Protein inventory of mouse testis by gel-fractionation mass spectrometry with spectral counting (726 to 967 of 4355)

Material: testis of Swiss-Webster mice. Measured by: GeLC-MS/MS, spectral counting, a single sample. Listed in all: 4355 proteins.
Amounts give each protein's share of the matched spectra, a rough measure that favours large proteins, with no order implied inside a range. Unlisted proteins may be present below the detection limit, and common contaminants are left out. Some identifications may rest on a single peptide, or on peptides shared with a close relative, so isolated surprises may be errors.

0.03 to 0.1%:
symbol	protein id	protein name
2310035C23Rik	IPI00228693	LisH domain and HEAT repeat-containing protein KIAA1468
A230067G21Rik	IPI00756343	250 kDa substrate of Akt
Abca1	P41233	Phospholipid-transporting ATPase ABCA1
Abcf1	Q6P542	ATP-binding cassette sub-family F member 1
Acat2	Q8CAY6	Acetyl-CoA acetyltransferase, cytosolic
Actr3	Q99JY9	Actin-related protein 3
Add1	Q9QYC0	Alpha-adducin
Adprh	P54923	ADP-ribosylhydrolase ARH1
Agps	Q8C0I1	Alkyldihydroxyacetonephosphate synthase, peroxisomal
Ahsa1	Q8BK64	Activator of 90 kDa heat shock protein ATPase homolog 1
Aifm1	Q9Z0X1	Apoptosis-inducing factor 1, mitochondrial
Akr1a4	IPI00466128	Alcohol dehydrogenase
Ap1g1	P22892	AP-1 complex subunit gamma-1
Apeh	Q8R146	Acylamino-acid-releasing enzyme
Api5	O35841	Apoptosis inhibitor 5
Arpc2	Q9CVB6	Actin-related protein 2/3 complex subunit 2
Atg2b	Q80XK6	Autophagy-related protein 2 homolog B
Atl3	Q91YH5	Atlastin-3
Bat2d	IPI00330171	BAT2 domain containing 1
Bcat2	O35855	Branched-chain-amino-acid aminotransferase, mitochondrial
Bsg	P18572	Basigin
Cacybp	Q9CXW3	Calcyclin-binding protein
Ccdc88a	Q5SNZ0	Girdin
Cdkn2aip	Q8BI72	CDKN2A-interacting protein
Cog1	Q9Z160	Conserved oligomeric Golgi complex subunit 1
Coro1b	Q9WUM3	Coronin-1B
Creld2	Q9CYA0	Protein disulfide isomerase Creld2
Dcps	Q9DAR7	m7GpppX diphosphatase
Dctn2	Q99KJ8	Dynactin subunit 2
Ddx1	Q91VR5	ATP-dependent RNA helicase DDX1
Ddx42	Q810A7	ATP-dependent RNA helicase DDX42
Dnaja1	P63037	DnaJ homolog subfamily A member 1
Dnm3	Q8BZ98	Dynamin-3
Ephx1	Q9D379	Epoxide hydrolase 1
Ero1lb	IPI00187353	ERO1-like protein beta
Etf1	Q8BWY3	Eukaryotic peptide chain release factor subunit 1
Fads2	Q9Z0R9	Acyl-CoA 6-desaturase
Faf2	Q3TDN2	FAS-associated factor 2
Farsa	Q8C0C7	Phenylalanine--tRNA ligase alpha subunit
Fgg	Q8VCM7	Fibrinogen gamma chain
Fryl	IPI00817011	furry homolog-like isoform 1
G6pdx	Q00612	Glucose-6-phosphate 1-dehydrogenase X
Gm10259	IPI00124973	Importin subunit alpha-2
Gm884	IPI00605914	Novel protein
Gm9769	IPI00127989	Prostaglandin E synthase 3
Gnal1	IPI00762316	Guanine nucleotide-binding protein-like 1
Heatr7a	IPI00330113	HEAT repeat containing 7A isoform 2
Hnrnpa2b1	O88569	Heterogeneous nuclear ribonucleoproteins A2/B1
Ide	Q9JHR7	Insulin-degrading enzyme
Ilf2	Q9CXY6	Interleukin enhancer-binding factor 2
Irgc1	IPI00224512	Interferon-inducible GTPase 5
Letm1	Q9Z2I0	Mitochondrial proton/calcium exchanger protein
LOC100044900	IPI00119227	SUMO-conjugating enzyme UBC9
Mapre1	Q61166	Microtubule-associated protein RP/EB family member 1
Mcm4	P49717	DNA replication licensing factor MCM4
Mogs	Q80UM7	Mannosyl-oligosaccharide glucosidase
Msh2	P43247	DNA mismatch repair protein Msh2
Mthfd1l	Q3V3R1	Monofunctional C1-tetrahydrofolate synthase, mitochondrial
Mybbp1a	Q7TPV4	Myb-binding protein 1A
Myl6	Q60605	Myosin light polypeptide 6
Nars	IPI00223415	Asparaginyl-tRNA synthetase, cytoplasmic
Ndufa10	Q99LC3	NADH dehydrogenase [ubiquinone] 1 alpha subcomplex subunit 10, mitochondrial
Nek1	P51954	Serine/threonine-protein kinase Nek1
Nucb1	Q02819	Nucleobindin-1
Opa1	P58281	Dynamin-like GTPase OPA1, mitochondrial
Paics	Q9DCL9	Bifunctional phosphoribosylaminoimidazole carboxylase/phosphoribosylaminoimidazole succinocarboxamide synthetase
Pds5a	Q6A026	Sister chromatid cohesion protein PDS5 homolog A
Pfkl	P12382	ATP-dependent 6-phosphofructokinase, liver type
Polr2b	Q8CFI7	DNA-directed RNA polymerase II subunit RPB2
Ppp2r1a	Q76MZ3	Serine/threonine-protein phosphatase 2A 65 kDa regulatory subunit A alpha isoform
Psap	Q61207	Prosaposin
Psat1	Q99K85	Phosphoserine aminotransferase
Psip1	Q99JF8	PC4 and SFRS1-interacting protein
Psmc6	P62334	26S proteasome regulatory subunit 10B
Psme3	P61290	Proteasome activator complex subunit 3
Rab6	IPI00116697	Ras-related protein Rab-6A
Radil	Q69Z89	Ras-associating and dilute domain-containing protein
Rasl2-9	Q61820	GTP-binding nuclear protein Ran, testis-specific isoform
Rb1cc1	Q9ESK9	RB1-inducible coiled-coil protein 1
Rcc2	Q8BK67	Protein RCC2
Rock2	P70336	Rho-associated protein kinase 2
Rps7	P62082	Small ribosomal subunit protein eS7
Rrm1	P07742	Ribonucleoside-diphosphate reductase large subunit
Sars	IPI00225307	Seryl-aminoacyl-tRNA synthetase, isoform CRA_b
Scfd1	Q8BRF7	Sec1 family domain-containing protein 1
Sdf2l1	Q9ESP1	Stromal cell-derived factor 2-like protein 1
Serpinb6a	IPI00121471	Serpin B6
Shmt1	P50431	Serine hydroxymethyltransferase, cytosolic
Slc16a1	P53986	Monocarboxylate transporter 1
Slc25a5	P51881	ADP/ATP translocase 2
Snx27	Q3UHD6	Sorting nexin-27
Tex101	Q9JMI7	Testis-expressed protein 101
Tmed10	Q9D1D4	Transmembrane emp24 domain-containing protein 10
Tnpo2	Q99LG2	Transportin-2
Tnpo3	Q6P2B1	Transportin-3
Tst	P52196	Thiosulfate sulfurtransferase
Tsta3	IPI00133690	GDP-L-fucose synthetase
Ttc37	IPI00114254	tetratricopeptide repeat domain 37
Ttll12	Q3UDE2	Tubulin--tyrosine ligase-like protein 12
Txnl1	Q8CDN6	Thioredoxin-like protein 1
Ubr1	O70481	E3 ubiquitin-protein ligase UBR1
Uchl3	Q9JKB1	Ubiquitin carboxyl-terminal hydrolase isozyme L3
Uqcrb	Q9D855	Cytochrome b-c1 complex subunit 7
Urb1	Q571H0	Nucleolar pre-ribosomal-associated protein 1
Xpo5	Q924C1	Exportin-5
Yars	IPI00314153	Tyrosyl-tRNA synthetase
Zfyve26	Q5DU37	Zinc finger FYVE domain-containing protein 26
Zmynd10	Q99ML0	Zinc finger MYND domain-containing protein 10
Zzef1	Q5SSH7	Zinc finger ZZ-type and EF-hand domain-containing protein 1

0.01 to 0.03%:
gene name	accession	description
2700060E02Rik	IPI00132456	UPF0568 protein C14orf166 homolog
4930402H24Rik	IPI00380772	Uncharacterized protein C20orf194 homolog
Acacb	E9Q4Z2	Acetyl-CoA carboxylase 2
Actl7b	Q9QY83	Actin-like protein 7B
Adh5	P28474	Alcohol dehydrogenase class-3
Adk	P55264	Adenosine kinase
Adss	IPI00135969	Adenylosuccinate synthetase isozyme 2
Anxa3	O35639	Annexin A3
Apoa4	P06728	Apolipoprotein A-IV
Arhgap5	P97393	Rho GTPase-activating protein 5
Arhgdia	Q99PT1	Rho GDP-dissociation inhibitor 1
Blmh	Q8R016	Bleomycin hydrolase
Brp44	IPI00131896	Brain protein 44
Bub3	Q9WVA3	Mitotic checkpoint protein BUB3
Cald1	IPI00122450	caldesmon 1
Cars	IPI00331422	Cysteinyl-tRNA synthetase, cytoplasmic
Cat	P24270	Catalase
Cct6b	Q61390	T-complex protein 1 subunit zeta-2
Cdc2a	IPI00114491	Cell division control protein 2 homolog
Cdc42bpb	Q7TT50	Serine/threonine-protein kinase MRCK beta
Cfl2	P45591	Cofilin-2
Ckb	Q04447	Creatine kinase B-type
Clic1	Q9Z1Q5	Chloride intracellular channel protein 1
Clic4	Q9QYB1	Chloride intracellular channel protein 4
Cog5	Q8C0L8	Conserved oligomeric Golgi complex subunit 5
Cog7	Q3UM29	Conserved oligomeric Golgi complex subunit 7
Cops2	P61202	COP9 signalosome complex subunit 2
Cops5	O35864	COP9 signalosome complex subunit 5
Cops6	O88545	COP9 signalosome complex subunit 6
Csda	IPI00330591	DNA-binding protein A
Csnk2a2	O54833	Casein kinase II subunit alpha'
Cul1	Q9WTX6	Cullin-1
Cul4a	Q3TCH7	Cullin-4A
Cyb5	IPI00230113	Cytochrome b5
Cyc1	Q9D0M3	Cytochrome c1, heme protein, mitochondrial
Ddx5	Q61656	Probable ATP-dependent RNA helicase DDX5
Dennd4c	A6H8H2	DENN domain-containing protein 4C
Dnajb11	Q99KV1	DnaJ homolog subfamily B member 11
Dnajc10	Q9DC23	DnaJ homolog subfamily C member 10
Dnajc7	Q9QYI3	DnaJ homolog subfamily C member 7
Dpysl4	O35098	Dihydropyrimidinase-related protein 4
Eif2b5	Q8CHW4	Translation initiation factor eIF2B subunit epsilon
Eif3e	P60229	Eukaryotic translation initiation factor 3 subunit E
Eno2	P17183	Gamma-enolase
Erp29	P57759	Endoplasmic reticulum resident protein 29
Etfb	Q9DCW4	Electron transfer flavoprotein subunit beta
Etfdh	Q921G7	Electron transfer flavoprotein-ubiquinone oxidoreductase, mitochondrial
Exoc4	O35382	Exocyst complex component 4
F13a1	Q8BH61	Coagulation factor XIII A chain
Fam162a	Q9D6U8	Protein FAM162A
Gatm	Q9D964	Glycine amidinotransferase, mitochondrial
Gm10333	IPI00124149	Nuclear transport factor 2
Gm11273	IPI00116154	cytochrome c oxidase, subunit Vb
Gm15387	IPI00420261	High mobility group protein B1
Gpd1	P13707	Glycerol-3-phosphate dehydrogenase [NAD(+)], cytoplasmic
Gsr	P47791	Glutathione reductase, mitochondrial
Gtf3c1	Q8K284	General transcription factor 3C polypeptide 1
Guk1	Q64520	Guanylate kinase
Hmox2	O70252	Heme oxygenase 2
Hsd17b10	O08756	3-hydroxyacyl-CoA dehydrogenase type-2
Hspbp1	Q99P31	Hsp70-binding protein 1
Idh2	P54071	Isocitrate dehydrogenase [NADP], mitochondrial
Ilf3	Q9Z1X4	Interleukin enhancer-binding factor 3
Itgb1	P09055	Integrin beta-1
Itih1	Q61702	Inter-alpha-trypsin inhibitor heavy chain H1
LOC100039355	IPI00469918	Rps16 protein
LOC100047658	IPI00187443	Eukaryotic translation initiation factor 5
Man2b2	O54782	Epididymis-specific alpha-mannosidase
Man2c1	Q91W89	Alpha-mannosidase 2C1
Marcks	P26645	Myristoylated alanine-rich C-kinase substrate
mCG_122533	IPI00123604	40S ribosomal protein SA
Memo1	Q91VH6	Protein MEMO1
Mosc2	IPI00123276	MOSC domain-containing protein 2, mitochondrial
Myo9b	Q9QY06	Unconventional myosin-IXb
Nampt	Q99KQ4	Nicotinamide phosphoribosyltransferase
Nbeal1	IPI00753811	neurobeachin like 1
Ncapd2	Q8K2Z4	Condensin complex subunit 1
Nckap1	P28660	Nck-associated protein 1
Ndufb7	Q9CR61	NADH dehydrogenase [ubiquinone] 1 beta subcomplex subunit 7
Ngly1	Q9JI78	Peptide-N(4)-(N-acetyl-beta-glucosaminyl)asparagine amidase
Npl	Q9DCJ9	N-acetylneuraminate lyase
Pa2g4	P50580	Proliferation-associated protein 2G4
Pde1c	Q64338	Dual specificity calcium/calmodulin-dependent 3',5'-cyclic nucleotide phosphodiesterase 1C
Pgm3	Q9CYR6	Phosphoacetylglucosamine mutase
Pigs	Q6PD26	GPI-anchor transamidase component PIGS
Plcd1	Q8R3B1	1-phosphatidylinositol 4,5-bisphosphate phosphodiesterase delta-1
Plxna1	P70206	Plexin-A1
Pold1	P52431	DNA polymerase delta catalytic subunit
Ppt1	O88531	Palmitoyl-protein thioesterase 1
Prkar1a	Q9DBC7	cAMP-dependent protein kinase type I-alpha regulatory subunit
Prkcsh	O08795	Glucosidase 2 subunit beta
Prmt7	Q922X9	Protein arginine N-methyltransferase 7
Psma8	Q9CWH6	Proteasome subunit alpha type-8
Ptgr1	Q91YR9	Prostaglandin reductase 1
Pvrl2	IPI00109375	Poliovirus receptor-related protein 2
Pygm	Q9WUB3	Glycogen phosphorylase, muscle form
Rab18	P35293	Ras-related protein Rab-18
Rab3gap1	Q80UJ7	Rab3 GTPase-activating protein catalytic subunit
Rabgap1	A2AWA9	Rab GTPase-activating protein 1
Rcn2	Q8BP92	Reticulocalbin-2
Rdh11	Q9QYF1	Retinol dehydrogenase 11
Rps3	P62908	Small ribosomal subunit protein uS3
Sar1a	P36536	Small COPII coat GTPase SAR1A
Sbf1	Q6ZPE2	Myotubularin-related protein 5
Scp2	P32020	Sterol carrier protein 2
Sec24b	IPI00331016	Sec24 related gene family, member B
Sh3bgrl	Q9JJU8	Adapter Sh3bgrl
Sil1	Q9EPK6	Nucleotide exchange factor SIL1
Slmap	Q3URD3	Sarcolemmal membrane-associated protein
Snrpd2	P62317	Small nuclear ribonucleoprotein Sm D2
Srp68	Q8BMA6	Signal recognition particle subunit SRP68
Stab1	Q8R4Y4	Stabilin-1
Strap	Q9Z1Z2	Serine-threonine kinase receptor-associated protein
Sugt1	Q9CX34	Protein SGT1 homolog
Syap1	Q9D5V6	Synapse-associated protein 1
Taldo1	Q93092	Transaldolase
Tbc1d1	Q60949	TBC1 domain family member 1
Tbcd	Q8BYA0	Tubulin-specific chaperone D
Tbl2	Q9R099	Transducin beta-like protein 2
Tceb2	IPI00131224	Transcription elongation factor B polypeptide 2
Tcerg1	Q8CGF7	Transcription elongation regulator 1
Tdrd9	Q14BI7	ATP-dependent RNA helicase TDRD9
Tmf1	B9EKI3	TATA element modulatory factor
Tsc2	Q61037	Tuberin
Tsn	Q62348	Translin
Tuba1b	P05213	Tubulin alpha-1B chain
Ube2k	P61087	Ubiquitin-conjugating enzyme E2 K
Ube3a	O08759	Ubiquitin-protein ligase E3A
Ugcgl2	IPI00831449	Ugcgl2 protein
Usp8	Q80U87	Ubiquitin carboxyl-terminal hydrolase 8
Vat1	Q62465	Synaptic vesicle membrane protein VAT-1 homolog
Xpot	Q9CRT8	Exportin-T
Zmym2	Q9CU65	Zinc finger MYM-type protein 2